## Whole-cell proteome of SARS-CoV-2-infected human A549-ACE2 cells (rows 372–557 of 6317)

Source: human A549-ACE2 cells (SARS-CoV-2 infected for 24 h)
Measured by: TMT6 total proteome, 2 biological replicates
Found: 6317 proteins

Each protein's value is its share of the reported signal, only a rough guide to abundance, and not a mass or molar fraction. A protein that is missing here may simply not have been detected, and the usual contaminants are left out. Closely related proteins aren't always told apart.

| rank | gene | protein id | description | share (%) |
| --- | --- | --- | --- | --- |
| 372 | VDAC1 | C9JI87 | Voltage-dependent anion-selective channel protein 1 | 0.052 |
| 373 | RIF1 | Q5UIP0 | Telomere-associated protein RIF1 | 0.052 |
| 374 | EXOSC10 | Q01780 | Exosome complex component 10 | 0.052 |
| 375 | EPB41L1 | A0A0C4DH22 | Band 4.1-like protein 1 | 0.052 |
| 376 | SMARCC2 | F8VXC8 | SWI/SNF complex subunit SMARCC2 | 0.052 |
| 377 | UBA2 | Q9UBT2 | SUMO-activating enzyme subunit 2 | 0.052 |
| 378 | RPL35A | P18077 | Large ribosomal subunit protein eL33 | 0.052 |
| 379 | HSPA1B | A0A0G2JIW1 | Heat shock 70 kDa protein 1B | 0.052 |
| 380 | DPP3 | G3V180 | Dipeptidyl peptidase 3 | 0.052 |
| 381 | CTNND1 | C9JZR2 | Catenin delta-1 | 0.052 |
| 382 | PPM1G | O15355 | Protein phosphatase 1G | 0.051 |
| 383 | LTA4H | P09960 | Leukotriene A-4 hydrolase | 0.051 |
| 384 | RPL15 | P61313 | Large ribosomal subunit protein eL15 | 0.051 |
| 385 | EIF2S3 | P41091 | Eukaryotic translation initiation factor 2 subunit 3 | 0.051 |
| 386 | RCN1 | Q15293 | Reticulocalbin-1 | 0.051 |
| 387 | GTPBP4 | Q9BZE4 | GTP-binding protein 4 | 0.051 |
| 388 | FABP5 | Q01469 | Fatty acid-binding protein 5 | 0.051 |
| 389 | GEMIN5 | Q8TEQ6 | Gem-associated protein 5 | 0.051 |
| 390 | CSDE1 | O75534 | Cold shock domain-containing protein E1 | 0.051 |
| 391 | PITRM1 | Q5JRX3 | Presequence protease, mitochondrial | 0.051 |
| 392 | PSMC4 | P43686 | 26S proteasome regulatory subunit 6B | 0.051 |
| 393 | SAFB | Q15424 | Scaffold attachment factor B1 | 0.051 |
| 394 | YWHAQ | P27348 | 14-3-3 protein theta | 0.051 |
| 395 | EIF3E | A0A7I2V3I0 | Eukaryotic translation initiation factor 3 subunit E | 0.05 |
| 396 | COX4I1 | P13073 | Cytochrome c oxidase subunit 4 isoform 1, mitochondrial | 0.05 |
| 397 | PYGL | P06737 | Glycogen phosphorylase, liver form | 0.05 |
| 398 | AHSA1 | O95433 | Activator of 90 kDa heat shock protein ATPase homolog 1 | 0.05 |
| 399 | LMAN1 | P49257 | Protein ERGIC-53 | 0.05 |
| 400 | MAGED2 | Q9UNF1 | Melanoma-associated antigen D2 | 0.05 |
| 401 | DDX17 | A0A5H1ZRQ2 | RNA helicase | 0.05 |
| 402 | RPA1 | P27694 | Replication protein A 70 kDa DNA-binding subunit | 0.05 |
| 403 | CARS1 | P49589 | Cysteine--tRNA ligase, cytoplasmic | 0.05 |
| 404 | GALNT2 | Q10471 | Polypeptide N-acetylgalactosaminyltransferase 2 | 0.05 |
| 405 | SHTN1 | A0MZ66 | Shootin-1 | 0.05 |
| 406 | ACO1 | P21399 | Cytoplasmic aconitate hydratase | 0.05 |
| 407 | SLC3A2 | F5GZS6 | 4F2 cell-surface antigen heavy chain | 0.05 |
| 408 | CACYBP | Q9HB71 | Calcyclin-binding protein | 0.05 |
| 409 | NHERF1 | O14745 | Na(+)/H(+) exchange regulatory cofactor NHE-RF1 | 0.05 |
| 410 | TFAM | Q00059 | Transcription factor A, mitochondrial | 0.05 |
| 411 | RPS8 | P62241 | Small ribosomal subunit protein eS8 | 0.049 |
| 412 | RAB10 | P61026 | Ras-related protein Rab-10 | 0.049 |
| 413 | CCT6A | P40227 | T-complex protein 1 subunit zeta | 0.049 |
| 414 | HADHB | P55084 | Trifunctional enzyme subunit beta, mitochondrial | 0.049 |
| 415 | ST13 | P50502 | Hsc70-interacting protein | 0.049 |
| 416 | RPS18 | P62269 | Small ribosomal subunit protein uS13 | 0.049 |
| 417 | PSMD12 | O00232 | 26S proteasome non-ATPase regulatory subunit 12 | 0.049 |
| 418 | S100A4 | P26447 | Protein S100-A4 | 0.049 |
| 419 | RRM1 | P23921 | Ribonucleoside-diphosphate reductase large subunit | 0.049 |
| 420 | TOR1AIP1 | Q5JTV8 | Torsin-1A-interacting protein 1 | 0.049 |
| 421 | ECHS1 | P30084 | Enoyl-CoA hydratase, mitochondrial | 0.048 |
| 422 | UCHL1 | P09936 | Ubiquitin carboxyl-terminal hydrolase isozyme L1 | 0.048 |
| 423 | RPS16 | P62249 | Small ribosomal subunit protein uS9 | 0.048 |
| 424 | SLTM | Q9NWH9 | SAFB-like transcription modulator | 0.048 |
| 425 | CLUH | A0A494C0R8 | Clustered mitochondria protein homolog | 0.048 |
| 426 | S100A11 | P31949 | Protein S100-A11 | 0.048 |
| 427 | SRP54 | P61011 | Signal recognition particle subunit SRP54 | 0.048 |
| 428 | GSS | P48637 | Glutathione synthetase | 0.048 |
| 429 | ABCC2 | Q92887 | ATP-binding cassette sub-family C member 2 | 0.048 |
| 430 | GCC2 | Q8IWJ2 | GRIP and coiled-coil domain-containing protein 2 | 0.048 |
| 431 | PNPT1 | Q8TCS8 | Polyribonucleotide nucleotidyltransferase 1, mitochondrial | 0.048 |
| 432 | NLN | Q9BYT8 | Neurolysin, mitochondrial | 0.048 |
| 433 | RPL13 | P26373 | Large ribosomal subunit protein eL13 | 0.048 |
| 434 | PDAP1 | Q13442 | 28 kDa heat- and acid-stable phosphoprotein | 0.048 |
| 435 | CALR | P27797 | Calreticulin | 0.048 |
| 436 | SEC23IP | Q9Y6Y8 | SEC23-interacting protein | 0.048 |
| 437 | EIF4A3 | P38919 | Eukaryotic initiation factor 4A-III | 0.048 |
| 438 | NUP93 | H3BVG0 | Nuclear pore complex protein Nup93 | 0.047 |
| 439 | PSMC2 | C9JX88 | 26S proteasome regulatory subunit 7 | 0.047 |
| 440 | TPD52L2 | O43399 | Tumor protein D54 | 0.047 |
| 441 | QARS1 | P47897 | Glutamine--tRNA ligase | 0.047 |
| 442 | CIT | O14578 | Citron Rho-interacting kinase | 0.047 |
| 443 | MIA3 | Q5JRA6 | Transport and Golgi organization protein 1 homolog | 0.047 |
| 444 | UACA | H0YNH8 | Uveal autoantigen with coiled-coil domains and ankyrin repeats | 0.047 |
| 445 | LONP1 | K7EKE6 | Lon protease homolog, mitochondrial | 0.047 |
| 446 | PSMC6 | A0A087X2I1 | 26S proteasome regulatory subunit 10B | 0.047 |
| 447 | RARS1 | P54136 | Arginine--tRNA ligase, cytoplasmic | 0.047 |
| 448 | ANXA11 | P50995 | Annexin A11 | 0.047 |
| 449 | ATXN2 | A0A2R8Y7P6 | Ataxin-2 | 0.047 |
| 450 | EIF2S2 | P20042 | Eukaryotic translation initiation factor 2 subunit 2 | 0.047 |
| 451 | APMAP | Q9HDC9 | Adipocyte plasma membrane-associated protein | 0.047 |
| 452 | SART3 | A0A499FI31 | Squamous cell carcinoma antigen recognized by T-cells 3 | 0.047 |
| 453 | NARS1 | K7ENF0 | Asparagine--tRNA ligase, cytoplasmic | 0.047 |
| 454 | CBR1 | P16152 | Carbonyl reductase [NADPH] 1 | 0.047 |
| 455 | VPS35 | Q96QK1 | Vacuolar protein sorting-associated protein 35 | 0.047 |
| 456 | TRMT6 | Q9UJA5 | tRNA (adenine(58)-N(1))-methyltransferase non-catalytic subunit TRM6 | 0.047 |
| 457 | FKBP3 | Q00688 | Peptidyl-prolyl cis-trans isomerase FKBP3 | 0.047 |
| 458 | RANGAP1 | P46060 | Ran GTPase-activating protein 1 | 0.046 |
| 459 | NDUFS1 | P28331 | NADH-ubiquinone oxidoreductase 75 kDa subunit, mitochondrial | 0.046 |
| 460 | EIF2S1 | P05198 | Eukaryotic translation initiation factor 2 subunit 1 | 0.046 |
| 461 | CAPRIN1 | Q14444 | Caprin-1 | 0.046 |
| 462 | ZNF638 | Q14966 | Zinc finger protein 638 | 0.046 |
| 463 | ATRX | P46100 | Transcriptional regulator ATRX | 0.046 |
| 464 | PAICS | E9PBS1 | AIR carboxylase | 0.046 |
| 465 | PRKCSH | K7ELL7 | Glucosidase 2 subunit beta | 0.046 |
| 466 | PSMD6 | Q15008 | 26S proteasome non-ATPase regulatory subunit 6 | 0.046 |
| 467 | MYO1C | O00159 | Unconventional myosin-Ic | 0.046 |
| 468 | RPS6 | P62753 | Small ribosomal subunit protein eS6 | 0.046 |
| 469 | AIFM1 | A0A6Q8PFE1 | Apoptosis-inducing factor 1, mitochondrial | 0.046 |
| 470 | KYNU | Q16719 | Kynureninase | 0.046 |
| 471 | YWHAG | P61981 | 14-3-3 protein gamma | 0.046 |
| 472 | AKAP9 | A0A0A0MRF6 | A-kinase anchor protein 9 | 0.046 |
| 473 | EHBP1 | Q8NDI1 | EH domain-binding protein 1 | 0.046 |
| 474 | ALDH9A1 | P49189 | 4-trimethylaminobutyraldehyde dehydrogenase | 0.046 |
| 475 | APEH | C9JIF9 | Acyl-peptide hydrolase | 0.046 |
| 476 | RPL14 | P50914 | Large ribosomal subunit protein eL14 | 0.046 |
| 477 | ATP1A1 | P05023 | Sodium/potassium-transporting ATPase subunit alpha-1 | 0.045 |
| 478 | NCKAP1 | Q9Y2A7 | Nck-associated protein 1 | 0.045 |
| 479 | LRRC59 | Q96AG4 | Leucine-rich repeat-containing protein 59 | 0.045 |
| 480 | EEF1D | P29692 | Elongation factor 1-delta | 0.045 |
| 481 | USP14 | P54578 | Ubiquitin carboxyl-terminal hydrolase 14 | 0.045 |
| 482 | NUP98 | P52948 | Nuclear pore complex protein Nup98-Nup96 | 0.045 |
| 483 | PRDX3 | P30048 | Thioredoxin-dependent peroxide reductase, mitochondrial | 0.045 |
| 484 | UGP2 | A0A7I2YQ74 | UTP--glucose-1-phosphate uridylyltransferase | 0.045 |
| 485 | IGF2R | P11717 | Cation-independent mannose-6-phosphate receptor | 0.045 |
| 486 | HNRNPL | A0A3B3ITJ4 | Heterogeneous nuclear ribonucleoprotein L | 0.045 |
| 487 | DKC1 | O60832 | H/ACA ribonucleoprotein complex subunit DKC1 | 0.045 |
| 488 | DNM1 | A0A0D9SFE4 | Dynamin GTPase | 0.044 |
| 489 | LARP1 | H0YBW1 | La-related protein 1 | 0.044 |
| 490 | WARS1 | P23381 | Tryptophan--tRNA ligase, cytoplasmic | 0.044 |
| 491 | ALDH7A1 | A0A1B0GTG2 | Alpha-aminoadipic semialdehyde dehydrogenase | 0.044 |
| 492 | RPL35 | P42766 | Large ribosomal subunit protein uL29 | 0.044 |
| 493 | DHX15 | O43143 | ATP-dependent RNA helicase DHX15 | 0.044 |
| 494 | AGPS | O00116 | Alkyldihydroxyacetonephosphate synthase, peroxisomal | 0.044 |
| 495 | CLIC1 | O00299 | Chloride intracellular channel protein 1 | 0.044 |
| 496 | DARS1 | P14868 | Aspartate--tRNA ligase, cytoplasmic | 0.044 |
| 497 | DDOST | A0A0C4DGS1 | Dolichyl-diphosphooligosaccharide--protein glycosyltransferase 48 kDa subunit | 0.044 |
| 498 | RPL17 | A0A087WXM6 | 60S ribosomal protein L17 | 0.044 |
| 499 | RALY | Q9UKM9 | RNA-binding protein Raly | 0.044 |
| 500 | ARHGEF1 | M0QZR4 | Rho guanine nucleotide exchange factor 1 | 0.044 |
| 501 | PRRC2C | E7EPN9 | Protein PRRC2C | 0.044 |
| 502 | HGS | A0A7I2V2D8 | Hepatocyte growth factor-regulated tyrosine kinase substrate | 0.044 |
| 503 | PPP1R12A | O14974 | Protein phosphatase 1 regulatory subunit 12A | 0.044 |
| 504 | NIBAN2 | Q96TA1 | Protein Niban 2 | 0.043 |
| 505 | ERC1 | Q8IUD2 | ELKS/Rab6-interacting/CAST family member 1 | 0.043 |
| 506 | USP7 | Q93009 | Ubiquitin carboxyl-terminal hydrolase 7 | 0.043 |
| 507 | SSBP1 | Q04837 | Single-stranded DNA-binding protein, mitochondrial | 0.043 |
| 508 | TOP2B | Q02880 | DNA topoisomerase 2-beta | 0.043 |
| 509 | CS | B4DJV2 | Citrate synthase | 0.043 |
| 510 | VDAC2 | P45880 | Non-selective voltage-gated ion channel VDAC2 | 0.043 |
| 511 | CCDC6 | Q16204 | Coiled-coil domain-containing protein 6 | 0.043 |
| 512 | EFTUD2 | Q15029 | 116 kDa U5 small nuclear ribonucleoprotein component | 0.043 |
| 513 | PPP5C | H0YDU8 | Serine/threonine-protein phosphatase | 0.043 |
| 514 | SAE1 | Q9UBE0 | SUMO-activating enzyme subunit 1 | 0.043 |
| 515 | ZC3HAV1 | C9J6P4 | Zinc finger CCCH-type antiviral protein 1 | 0.043 |
| 516 | SWAP70 | Q9UH65 | Switch-associated protein 70 | 0.043 |
| 517 | GOLGA3 | Q08378 | Golgin subfamily A member 3 | 0.043 |
| 518 | NAMPT | P43490 | Nicotinamide phosphoribosyltransferase | 0.043 |
| 519 | FARSB | Q9NSD9 | Phenylalanine--tRNA ligase beta subunit | 0.043 |
| 520 | FH | P07954 | Fumarate hydratase, mitochondrial | 0.043 |
| 521 | CCAR1 | Q8IX12 | Cell division cycle and apoptosis regulator protein 1 | 0.043 |
| 522 | POLR2A | A0A6Q8PGB0 | DNA-directed RNA polymerase subunit | 0.043 |
| 523 | RPL10A | P62906 | Large ribosomal subunit protein uL1 | 0.043 |
| 524 | PRPF19 | Q9UMS4 | Pre-mRNA-processing factor 19 | 0.042 |
| 525 | DIDO1 | Q9BTC0 | Death-inducer obliterator 1 | 0.042 |
| 526 | ALDH3A2 | A0A5F9ZHN9 | Aldehyde dehydrogenase | 0.042 |
| 527 | ACAT1 | A0A5F9ZHJ0 | Acetyl-CoA acetyltransferase, mitochondrial | 0.042 |
| 528 | OLA1 | J3KQ32 | Obg-like ATPase 1 | 0.042 |
| 529 | SCRIB | A0A0G2JNZ2 | Protein scribble homolog | 0.042 |
| 530 | U2AF2 | P26368 | Splicing factor U2AF 65 kDa subunit | 0.042 |
| 531 | BIRC6 | Q9NR09 | Dual E2 ubiquitin-conjugating enzyme/E3 ubiquitin-protein ligase BIRC6 | 0.042 |
| 532 | ALDH18A1 | P54886 | Delta-1-pyrroline-5-carboxylate synthase | 0.042 |
| 533 | MTUS1 | Q9ULD2 | Microtubule-associated tumor suppressor 1 | 0.042 |
| 534 | MSH2 | P43246 | DNA mismatch repair protein Msh2 | 0.042 |
| 535 | SNX5 | Q9Y5X3 | Sorting nexin-5 | 0.042 |
| 536 | GTF3C1 | Q12789 | General transcription factor 3C polypeptide 1 | 0.042 |
| 537 | RACK1 | D6RF23 | Receptor of-activated protein C kinase 1 | 0.042 |
| 538 | AGR2 | O95994 | Anterior gradient protein 2 homolog | 0.042 |
| 539 | RBM25 | P49756 | RNA-binding protein 25 | 0.042 |
| 540 | HECTD1 | A0A087X2H1 | HECT-type E3 ubiquitin transferase | 0.042 |
| 541 | HCFC1 | A6NEM2 | Host cell factor 1 | 0.042 |
| 542 | FBL | P22087 | rRNA 2'-O-methyltransferase fibrillarin | 0.042 |
| 543 | PRPF3 | O43395 | U4/U6 small nuclear ribonucleoprotein Prp3 | 0.042 |
| 544 | LRRFIP1 | Q32MZ4 | Leucine-rich repeat flightless-interacting protein 1 | 0.042 |
| 545 | IPO7 | O95373 | Importin-7 | 0.041 |
| 546 | CD2AP | Q9Y5K6 | CD2-associated protein | 0.041 |
| 547 | CUL3 | Q13618 | Cullin-3 | 0.041 |
| 548 | CHMP2B | Q9UQN3 | Charged multivesicular body protein 2b | 0.041 |
| 549 | PFAS | O15067 | Phosphoribosylformylglycinamidine synthase | 0.041 |
| 550 | ATP5F1C | P36542 | ATP synthase F(1) complex subunit gamma, mitochondrial | 0.041 |
| 551 | FLOT2 | E7EMK3 | Flotillin | 0.041 |
| 552 | RPL12 | P30050 | Large ribosomal subunit protein uL11 | 0.041 |
| 553 | ROCK1 | Q13464 | Rho-associated protein kinase 1 | 0.041 |
| 554 | SRP68 | Q9UHB9 | Signal recognition particle subunit SRP68 | 0.041 |
| 555 | PCM1 | A0A5H1ZRS1 | Pericentriolar material 1 protein | 0.041 |
| 556 | ME1 | P48163 | NADP-dependent malic enzyme | 0.041 |
| 557 | CNOT1 | A5YKK6 | CCR4-NOT transcription complex subunit 1 | 0.041 |